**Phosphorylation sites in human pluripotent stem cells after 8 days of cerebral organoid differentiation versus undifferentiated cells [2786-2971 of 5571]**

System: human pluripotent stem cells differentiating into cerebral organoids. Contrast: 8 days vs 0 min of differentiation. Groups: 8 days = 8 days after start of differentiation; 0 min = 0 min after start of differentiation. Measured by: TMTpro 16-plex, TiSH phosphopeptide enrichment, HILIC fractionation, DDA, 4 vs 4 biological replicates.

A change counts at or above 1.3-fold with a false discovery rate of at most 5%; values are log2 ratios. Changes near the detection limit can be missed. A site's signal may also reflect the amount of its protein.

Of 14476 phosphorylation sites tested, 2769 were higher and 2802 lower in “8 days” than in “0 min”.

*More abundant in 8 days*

| Symbol | Residue | Accession | Protein | Log2 ratio | Replicates agreeing |
| --- | --- | --- | --- | --- | --- |
| MACROH2A1 | S173 | O75367 | Core histone macro-H2A.1 | +0.8 | 3/3 |
| CRKL | Y207 | P46109 | Crk-like protein | +0.8 | 4/4 |
| HEATR5A | S1647 | Q86XA9 | HEAT repeat-containing protein 5A | +0.8 | 4/4 |
| MAP1B | S1298 | P46821 | Microtubule-associated protein 1B | +0.8 | 4/4 |
| MAP7D1 | S34 | Q3KQU3 | MAP7 domain-containing protein 1 | +0.8 | 4/4 |
| LBR | S101 | Q14739 | Delta(14)-sterol reductase LBR | +0.8 | 4/4 |
| SRSF12 | S148 | Q8WXF0 | Serine/arginine-rich splicing factor 12 | +0.8 | 3/3 |
| ZNF219 | S698 | Q9P2Y4 | Zinc finger protein 219 | +0.8 | 4/4 |
| EIF4G1 | S1077 | Q04637 | Eukaryotic translation initiation factor 4 gamma 1 | +0.8 | 4/4 |
| PFKFB2 | S483 | O60825 | 6-phosphofructo-2-kinase/fructose-2,6-bisphosphatase 2 | +0.8 | 4/4 |
| BAZ1B | S1342 | Q9UIG0 | Tyrosine-protein kinase BAZ1B | +0.8 | 4/4 |
| HDGFL2 | S625 | Q7Z4V5 | Hepatoma-derived growth factor-related protein 2 | +0.8 | 4/4 |
| GBF1 | S1319 | Q92538 | Golgi-specific brefeldin A-resistance guanine nucleotide exchange factor 1 | +0.8 | 4/4 |
| BCL2L12 | S158 | Q9HB09 | Bcl-2-like protein 12 | +0.8 | 4/4 |
| ENAH | T464 | Q8N8S7 | Protein enabled homolog | +0.8 | 2/2 |
| CHMP7 | S417 | Q8WUX9 | Charged multivesicular body protein 7 | +0.8 | 3/3 |
| TLE1 | T312 | Q04724 | Transducin-like enhancer protein 1 | +0.8 | 4/4 |
| KCNAB2 | S9 | Q13303 | Voltage-gated potassium channel subunit beta-2 | +0.8 | 4/4 |
| BCORL1 | S1199 | Q5H9F3 | BCL-6 corepressor-like protein 1 | +0.8 | 3/3 |
| GAB2 | S223 | Q9UQC2 | GRB2-associated-binding protein 2 | +0.8 | 4/4 |
| NF2 | S518 | P35240 | Merlin | +0.8 | 2/2 |
| WIPF3 | S383 | A6NGB9 | WAS/WASL-interacting protein family member 3 | +0.8 | 2/2 |
| AJUBA | S137 | Q96IF1 | LIM domain-containing protein ajuba | +0.8 | 4/4 |
| RALGAPB | S359 | Q86X10 | Ral GTPase-activating protein subunit beta | +0.8 | 2/2 |
| SLC35F6 | T365 | Q8N357 | Solute carrier family 35 member F6 | +0.8 | 3/3 |
| BAIAP2 | S364 | Q9UQB8 | BAR/IMD domain-containing adapter protein 2 | +0.8 | 2/2 |
| TPI1 | T28 | P60174 | Triosephosphate isomerase | +0.8 | 4/4 |
| EMC7 | S228 | Q9NPA0 | Endoplasmic reticulum membrane protein complex subunit 7 | +0.8 | 2/2 |
| PRKG1 | S273 | Q13976 | cGMP-dependent protein kinase 1 | +0.8 | 2/2 |
| NCOA6 | S1809 | Q14686 | Nuclear receptor coactivator 6 | +0.8 | 4/4 |
| APC | S2557 | P25054 | Adenomatous polyposis coli protein | +0.8 | 3/3 |
| ZNF462 | S1356 | Q96JM2 | Zinc finger protein 462 | +0.8 | 3/3 |
| SIK2 | S576 | Q9H0K1 | Serine/threonine-protein kinase SIK2 | +0.8 | 4/4 |
| NGFR | S313 | P08138 | Tumor necrosis factor receptor superfamily member 16 | +0.8 | 2/2 |
| ZNF521 | T394 | Q96K83 | Zinc finger protein 521 | +0.8 | 2/2 |
| TTC28 | S2108 | Q96AY4 | Tetratricopeptide repeat protein 28 | +0.8 | 3/3 |
| MTCL2 | S1422 | O94964 | Microtubule cross-linking factor 2 | +0.8 | 3/3 |
| PPFIA1 | T572 | Q13136 | Liprin-alpha-1 | +0.8 | 4/4 |
| SIPA1 | S74 | Q96FS4 | Signal-induced proliferation-associated protein 1 | +0.8 | 2/2 |
| KLC1 | S524 | Q07866 | Kinesin light chain 1 | +0.8 | 4/4 |
| GPRIN1 | S850 | Q7Z2K8 | G protein-regulated inducer of neurite outgrowth 1 | +0.8 | 3/3 |
| MYEF2 | S17 | Q9P2K5 | Myelin expression factor 2 | +0.8 | 4/4 |
| TMX4 | S251 | Q9H1E5 | Thioredoxin-related transmembrane protein 4 | +0.8 | 4/4 |
| ANAPC5 | S221 | Q9UJX4 | Anaphase-promoting complex subunit 5 | +0.8 | 2/2 |
| MYO18A | S140 | Q92614 | Unconventional myosin-XVIIIa | +0.8 | 4/4 |
| APC | S987 | P25054 | Adenomatous polyposis coli protein | +0.8 | 2/2 |
| ADCY6 | S54 | O43306 | Adenylate cyclase type 6 | +0.8 | 4/4 |
| HABP4 | S74 | Q5JVS0 | Intracellular hyaluronan-binding protein 4 | +0.8 | 2/2 |
| MAGED2 | S157 | Q9UNF1 | Melanoma-associated antigen D2 | +0.8 | 2/2 |
| NCOR1 | S2120 | O75376 | Nuclear receptor corepressor 1 | +0.8 | 4/4 |
| NUP35 | T280 | Q8NFH5 | Nucleoporin NUP35 | +0.8 | 3/3 |
| CREM | S129 | Q03060 | cAMP-responsive element modulator | +0.8 | 2/2 |
| DIP2B | S90 | Q9P265 | Disco-interacting protein 2 homolog B | +0.8 | 3/3 |
| HNRNPM | S397 | P52272 | Heterogeneous nuclear ribonucleoprotein M | +0.8 | 2/2 |
| CEP170 | S1205 | Q5SW79 | Centrosomal protein of 170 kDa | +0.8 | 4/4 |
| DNMBP | S659 | Q6XZF7 | Dynamin-binding protein | +0.8 | 4/4 |
| ZNF24 | S38 | P17028 | Zinc finger protein 24 | +0.8 | 4/4 |
| MCM5 | S315 | P33992 | DNA replication licensing factor MCM5 | +0.8 | 3/3 |
| DOCK7 | S180 | Q96N67 | Dedicator of cytokinesis protein 7 | +0.8 | 4/4 |
| DIP2C | T245 | E7EPU2 | Disco-interacting protein 2 homolog C | +0.8 | 3/3 |
| PPP1R7 | S24 | Q15435 | Protein phosphatase 1 regulatory subunit 7 | +0.8 | 4/4 |
| RP13-360B22.2 | S71 | Q9H617 | Transmembrane protein 164 | +0.8 | 2/2 |
| HECW1 | S1075 | Q76N89 | E3 ubiquitin-protein ligase HECW1 | +0.8 | 3/3 |
| SMARCC2 | S306 | Q8TAQ2 | SWI/SNF complex subunit SMARCC2 | +0.8 | 4/4 |
| SLC4A8 | S246 | Q2Y0W8 | Electroneutral sodium bicarbonate exchanger 1 | +0.8 | 3/3 |
| RBMX | S124 | P38159 | RNA-binding motif protein, X chromosome | +0.8 | 3/3 |
| MICAL3 | S977 | Q7RTP6 | [F-actin]-monooxygenase MICAL3 | +0.8 | 4/4 |
| RAI14 | S667 | Q9P0K7 | Ankycorbin | +0.8 | 3/3 |
| FAM171A1 | S524 | Q5VUB5 | Protein FAM171A1 | +0.8 | 3/3 |
| CCM2 | S384 | Q9BSQ5 | Cerebral cavernous malformations 2 protein | +0.8 | 3/3 |
| RBM12B | S798 | Q8IXT5 | RNA-binding protein 12B | +0.8 | 4/4 |
| AKT2 | S474 | P31751 | RAC-beta serine/threonine-protein kinase | +0.8 | 3/3 |
| SRSF4 | S422 | Q08170 | Serine/arginine-rich splicing factor 4 | +0.8 | 4/4 |
| RBMX2 | S314 | Q9Y388 | RNA-binding motif protein, X-linked 2 | +0.8 | 4/4 |
| STX12 | S139 | Q86Y82 | Syntaxin-12 | +0.8 | 2/2 |
| RBMX | S352 | P38159 | RNA-binding motif protein, X chromosome | +0.8 | 4/4 |
| NF1 | S2597 | P21359 | Neurofibromin | +0.8 | 2/2 |
| SBF1 | T1138 | O95248 | Myotubularin-related protein 5 | +0.8 | 4/4 |
| MN1 | S1081 | Q10571 | Transcriptional activator MN1 | +0.8 | 3/3 |
| KIF7 | S895 | Q2M1P5 | Kinesin-like protein KIF7 | +0.8 | 4/4 |
| MYH10 | S1937 | P35580 | Myosin-10 | +0.8 | 4/4 |
| PKM | S37 | P14618 | Pyruvate kinase PKM | +0.8 | 4/4 |
| CTNND2 | S461 | Q9UQB3 | Catenin delta-2 | +0.8 | 4/4 |
| RANBP2 | S1509 | P49792 | E3 SUMO-protein ligase RanBP2 | +0.8 | 2/2 |
| GLCCI1 | S398 | Q86VQ1 | Glucocorticoid-induced transcript 1 protein | +0.8 | 4/4 |
| HTT | S415 | P42858 | Huntingtin | +0.8 | 4/4 |
| ALKBH5 | S64 | Q6P6C2 | RNA demethylase ALKBH5 | +0.8 | 4/4 |
| NAV1 | S884 | Q8NEY1 | Neuron navigator 1 | +0.8 | 2/2 |
| RAPGEF6 | S1094 | Q8TEU7 | Rap guanine nucleotide exchange factor 6 | +0.8 | 4/4 |
| ABI1 | S231 | Q8IZP0 | Abl interactor 1 | +0.8 | 4/4 |
| PRUNE2 | S2866 | Q8WUY3 | Protein prune homolog 2 | +0.8 | 2/2 |
| TJAP1 | S300 | Q5JTD0 | Tight junction-associated protein 1 | +0.8 | 3/3 |
| FCHO2 | S394 | Q0JRZ9 | F-BAR domain only protein 2 | +0.8 | 4/4 |

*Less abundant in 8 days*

| Gene | Site | Protein id | Protein name | Log2 ratio | Replicates agreeing |
| --- | --- | --- | --- | --- | --- |
| CC2D1A | S239 | Q6P1N0 | Coiled-coil and C2 domain-containing protein 1A | -0.7 | 4/4 |
| NOP53 | S29 | Q9NZM5 | Ribosome biogenesis protein NOP53 | -0.7 | 2/2 |
| SRRM1 | S756 | Q8IYB3 | Serine/arginine repetitive matrix protein 1 | -0.7 | 4/4 |
| POM121 | T447 | Q96HA1 | Nuclear envelope pore membrane protein POM 121 | -0.7 | 3/3 |
| UBR4 | S1763 | Q5T4S7 | E3 ubiquitin-protein ligase UBR4 | -0.7 | 4/4 |
| MKI67 | S2814 | P46013 | Proliferation marker protein Ki-67 | -0.7 | 2/2 |
| DDX24 | S82 | Q9GZR7 | ATP-dependent RNA helicase DDX24 | -0.7 | 4/4 |
| CDCA7L | S117 | Q96GN5 | Cell division cycle-associated 7-like protein | -0.7 | 4/4 |
| EIF2AK3 | S856 | Q9NZJ5 | Eukaryotic translation initiation factor 2-alpha kinase 3 | -0.7 | 3/3 |
| IMPDH2 | S122 | P12268 | Inosine-5'-monophosphate dehydrogenase 2 | -0.7 | 3/3 |
| SPTBN1 | S2138 | Q01082 | Spectrin beta chain, non-erythrocytic 1 | -0.7 | 4/4 |
| SIPA1L1 | S1197 | O43166 | Signal-induced proliferation-associated 1-like protein 1 | -0.7 | 3/3 |
| ZC3H4 | S1275 | Q9UPT8 | Zinc finger CCCH domain-containing protein 4 | -0.7 | 4/4 |
| COIL | T122 | P38432 | Coilin | -0.7 | 4/4 |
| PKN1 | S562 | Q16512 | Serine/threonine-protein kinase N1 | -0.7 | 4/4 |
| ZNF708 | S544 | P17019 | Zinc finger protein 708 | -0.7 | 4/4 |
| ARHGEF40 | S931 | Q8TER5 | Rho guanine nucleotide exchange factor 40 | -0.7 | 3/3 |
| CDK12 | S359 | Q9NYV4 | Cyclin-dependent kinase 12 | -0.7 | 3/3 |
| RPL29 | S158 | P47914 | 60S ribosomal protein L29 | -0.7 | 3/3 |
| SLC45A4 | S732 | Q5BKX6 | Solute carrier family 45 member 4 | -0.7 | 2/2 |
| CCDC18 | S1355 | Q5T9S5 | Coiled-coil domain-containing protein 18 | -0.7 | 4/4 |
| RRP1B | S513 | Q14684 | Ribosomal RNA processing protein 1 homolog B | -0.7 | 4/4 |
| MTA3 | S430 | Q9BTC8 | Metastasis-associated protein MTA3 | -0.7 | 4/4 |
| DPM1 | S21 | O60762 | Dolichol-phosphate mannosyltransferase subunit 1 | -0.7 | 2/2 |
| LIMA1 | S698 | Q9UHB6 | LIM domain and actin-binding protein 1 | -0.7 | 4/4 |
| TNIK | S548 | Q9UKE5 | TRAF2 and NCK-interacting protein kinase | -0.7 | 4/4 |
| PTPN1 | S386 | P18031 | Tyrosine-protein phosphatase non-receptor type 1 | -0.7 | 4/4 |
| RECQL5 | S727 | O94762 | ATP-dependent DNA helicase Q5 | -0.7 | 4/4 |
| POM121 | S314 | Q96HA1 | Nuclear envelope pore membrane protein POM 121 | -0.7 | 4/4 |
| MCMBP | T160 | Q9BTE3 | Mini-chromosome maintenance complex-binding protein | -0.7 | 4/4 |
| PRCC | S212 | Q92733 | Proline-rich protein PRCC | -0.7 | 4/4 |
| SRRM1 | S530 | Q8IYB3 | Serine/arginine repetitive matrix protein 1 | -0.7 | 4/4 |
| EMD | S110 | P50402 | Emerin | -0.7 | 3/3 |
| TACC3 | S434 | Q9Y6A5 | Transforming acidic coiled-coil-containing protein 3 | -0.7 | 4/4 |
| NCOR2 | S2258 | Q9Y618 | Nuclear receptor corepressor 2 | -0.7 | 4/4 |
| HERC1 | S2422 | Q15751 | Probable E3 ubiquitin-protein ligase HERC1 | -0.7 | 3/3 |
| MAP7D3 | S165 | Q8IWC1 | MAP7 domain-containing protein 3 | -0.7 | 2/2 |
| RHPN2 | T606 | Q8IUC4 | Rhophilin-2 | -0.7 | 4/4 |
| SRRM2 | S819 | Q9UQ35 | Serine/arginine repetitive matrix protein 2 | -0.7 | 2/2 |
| POLR1G | S172 | O15446 | DNA-directed RNA polymerase I subunit RPA34 | -0.7 | 4/4 |
| S100A11 | S6 | P31949 | Protein S100-A11 | -0.7 | 4/4 |
| LDLRAP1 | S14 | Q5SW96 | Low density lipoprotein receptor adapter protein 1 | -0.7 | 2/2 |
| SAFB2 | S194 | Q14151 | Scaffold attachment factor B2 | -0.7 | 4/4 |
| NAV1 | S362 | Q8NEY1 | Neuron navigator 1 | -0.7 | 4/4 |
| FAM64A | S131 | I3L419 | Protein FAM64A | -0.7 | 4/4 |
| NSD1 | S2369 | Q96L73 | Histone-lysine N-methyltransferase, H3 lysine-36 specific | -0.7 | 4/4 |
| JPT1 | S80 | Q9UK76 | Jupiter microtubule associated homolog 1 | -0.7 | 4/4 |
| LSR | S467 | Q86X29 | Lipolysis-stimulated lipoprotein receptor | -0.7 | 4/4 |
| SLC20A1 | S335 | Q8WUM9 | Sodium-dependent phosphate transporter 1 | -0.7 | 3/3 |
| SPAG9 | S311 | O60271 | C-Jun-amino-terminal kinase-interacting protein 4 | -0.7 | 3/3 |
| BCL9L | S88 | Q86UU0 | B-cell CLL/lymphoma 9-like protein | -0.7 | 4/4 |
| PALB2 | S190 | Q86YC2 | Partner and localizer of BRCA2 | -0.7 | 4/4 |
| RRAGC | S95 | Q9HB90 | Ras-related GTP-binding protein C | -0.7 | 4/4 |
| RAB34 | S244 | Q9BZG1 | Ras-related protein Rab-34 | -0.7 | 3/3 |
| WNK2 | S1740 | F8W9F9 | Serine/threonine-protein kinase WNK2 | -0.7 | 4/4 |
| CEP131 | S150 | Q9UPN4 | Centrosomal protein of 131 kDa | -0.7 | 4/4 |
| TNIK | S680 | Q9UKE5 | TRAF2 and NCK-interacting protein kinase | -0.7 | 4/4 |
| CC2D1A | T460 | Q6P1N0 | Coiled-coil and C2 domain-containing protein 1A | -0.7 | 3/3 |
| KNSTRN | S171 | Q9Y448 | Small kinetochore-associated protein | -0.7 | 4/4 |
| POLR1G | T171 | O15446 | DNA-directed RNA polymerase I subunit RPA34 | -0.7 | 3/3 |
| PANK1 | S215 | Q8TE04 | Pantothenate kinase 1 | -0.7 | 4/4 |
| ASXL2 | S156 | Q76L83 | Putative Polycomb group protein ASXL2 | -0.7 | 3/3 |
| CNKSR2 | S393 | Q8WXI2 | Connector enhancer of kinase suppressor of ras 2 | -0.7 | 4/4 |
| IRS1 | S348 | P35568 | Insulin receptor substrate 1 | -0.7 | 3/3 |
| CDC20 | T106 | Q12834 | Cell division cycle protein 20 homolog | -0.7 | 4/4 |
| CCNL2 | S338 | Q96S94 | Cyclin-L2 | -0.7 | 3/3 |
| ATAD5 | S70 | Q96QE3 | ATPase family AAA domain-containing protein 5 | -0.7 | 2/2 |
| LUZP1 | S877 | Q86V48 | Leucine zipper protein 1 | -0.7 | 2/2 |
| USP32 | S1350 | Q8NFA0 | Ubiquitin carboxyl-terminal hydrolase | -0.7 | 3/3 |
| ZKSCAN5 | S335 | Q9Y2L8 | Zinc finger protein with KRAB and SCAN domains 5 | -0.7 | 2/2 |
| ZNF217 | T648 | O75362 | Zinc finger protein 217 | -0.7 | 2/2 |
| FXR1 | T597 | P51114 | RNA-binding protein FXR1 | -0.7 | 4/4 |
| FHOD1 | S358 | Q9Y613 | FH1/FH2 domain-containing protein 1 | -0.7 | 3/3 |
| ZNF217 | S593 | O75362 | Zinc finger protein 217 | -0.7 | 4/4 |
| LRBA | S2201 | P50851 | Lipopolysaccharide-responsive and beige-like anchor protein | -0.7 | 4/4 |
| CARMIL1 | S1288 | Q5VZK9 | F-actin-uncapping protein LRRC16A | -0.7 | 3/3 |
| GTF3C4 | S604 | Q9UKN8 | General transcription factor 3C polypeptide 4 | -0.7 | 3/3 |
| GRSF1 | S187 | F5H5I6 | G-rich sequence factor 1 | -0.7 | 2/2 |
| PSIP1 | S106 | O75475 | PC4 and SFRS1-interacting protein | -0.7 | 4/4 |
| CSNK2B | S209 | P67870 | Casein kinase II subunit beta | -0.7 | 4/4 |
| PRKCD | S645 | Q05655 | Protein kinase C delta type | -0.7 | 4/4 |
| RACGAP1 | S203 | Q9H0H5 | Rac GTPase-activating protein 1 | -0.7 | 4/4 |
| RIF1 | S1236 | Q5UIP0 | Telomere-associated protein RIF1 | -0.7 | 4/4 |
| CIT | S1920 | O14578 | Citron Rho-interacting kinase | -0.7 | 3/3 |
| RBL1 | T369 | P28749 | Retinoblastoma-like protein 1 | -0.7 | 3/3 |
| CAST | S243 | P20810 | Calpastatin | -0.7 | 2/2 |
| NUP43 | S299 | Q8NFH3 | Nucleoporin Nup43 | -0.7 | 4/4 |
| FAM178A | S43 | A0A3B3IRS8 | Protein FAM178A | -0.7 | 3/3 |
| KIF1A | S1532 | Q12756 | Kinesin-like protein KIF1A | -0.7 | 4/4 |
| AFDN | S1501 | P55196 | Afadin | -0.7 | 4/4 |
| SCD | S198 | O00767 | Stearoyl-CoA desaturase | -0.7 | 4/4 |
| INCENP | S421 | Q9NQS7 | Inner centromere protein | -0.7 | 3/3 |
| DSG2 | S703 | Q14126 | Desmoglein-2 | -0.7 | 4/4 |